Title: smc, Chromosome partition protein Smc, Streptococcus pyogenes [SPy_0532]

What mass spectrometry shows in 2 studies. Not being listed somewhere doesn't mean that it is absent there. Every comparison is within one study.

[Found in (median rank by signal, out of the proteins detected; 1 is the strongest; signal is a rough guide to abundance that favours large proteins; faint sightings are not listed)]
cultured cells — #710 of 1200 (2 studies)

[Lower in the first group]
Streptococcus pyogenes SF370 (M1 GAS) cells grown in THY medium; yebC deletion vs wild type, mid-logarithmic phase: 1.6x (n=3)
Streptococcus pyogenes SF370 (M1 GAS) cells grown in THY medium; yebC deletion vs yebC-complemented deletion strain, mid-logarithmic phase: 1.7x (n=3)